## Hordeum vulgare A0A287H5G8 Uncharacterized protein

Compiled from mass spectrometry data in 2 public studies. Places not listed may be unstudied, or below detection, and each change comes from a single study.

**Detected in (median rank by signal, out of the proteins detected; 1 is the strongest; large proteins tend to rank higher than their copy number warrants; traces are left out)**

root  #960 of 1900 (1 study)
shoot  #1100 of 1800 (1 study)
root tip  #2600 of 3900 (1 study)